# FRK, Tyrosine-protein kinase in Sus scrofa

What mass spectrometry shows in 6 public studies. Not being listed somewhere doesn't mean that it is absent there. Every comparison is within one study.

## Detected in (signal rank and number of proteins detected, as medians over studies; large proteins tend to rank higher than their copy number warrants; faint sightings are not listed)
* distal colon; rank 2100 of 3200 (1 study)
* anterior pituitary cells; rank 3200 of 6400 (1 study)
* jejunum; rank 2400 of 3500 (1 study)
* pancreatic ductal organoids; rank 5200 of 8300 (1 study)

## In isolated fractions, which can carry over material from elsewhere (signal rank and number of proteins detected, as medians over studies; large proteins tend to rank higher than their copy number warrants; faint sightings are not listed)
* seminal plasma, extracellular vesicles; rank 360 of 1700 (2 studies, 230 to 500)
* gastric parietal cells, tubulovesicles; rank 430 of 2400 (1 study)